Tc00.1047053506925.14 (Protein G4), Trypanosoma cruzi

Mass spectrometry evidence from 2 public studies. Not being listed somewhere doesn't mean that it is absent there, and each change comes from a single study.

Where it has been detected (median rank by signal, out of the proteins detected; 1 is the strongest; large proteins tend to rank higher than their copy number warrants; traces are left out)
- cultured cells  rank 340 of 1900 (1 study)
- amastigotes  rank 580 of 4700 (1 study)
- trypomastigotes  rank 600 of 3400 (1 study)
- epimastigotes  rank 980 of 7500 (1 study)
- cultured cells  rank 610 of 1900 (1 study)